Title: Ixodes ricinus V5HQC5 – Putative vigilin

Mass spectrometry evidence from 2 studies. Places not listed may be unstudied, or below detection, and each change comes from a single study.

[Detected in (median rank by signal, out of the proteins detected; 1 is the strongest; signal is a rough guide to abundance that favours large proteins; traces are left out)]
midgut  #360 of 940 (2 studies, 350 to 370)

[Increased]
two days of feeding vs unfed — midgut of Ixodes ricinus nymphs — 5-fold (n=3)
fully fed vs unfed — midgut of Ixodes ricinus nymphs — 4.9-fold (n=3)
3 days of feeding vs unfed — midgut of adult female Ixodes ricinus ticks — 4.2-fold (n=3)
5 days of feeding vs unfed — midgut of adult female Ixodes ricinus ticks — 5.8-fold (n=3)
4 days after detachment vs unfed — midgut of adult female Ixodes ricinus ticks — 7.6-fold (n=3)
6 days after detachment vs unfed — midgut of adult female Ixodes ricinus ticks — 7.4-fold (n=3)
11 days after detachment vs unfed — midgut of adult female Ixodes ricinus ticks — 14-fold (n=3)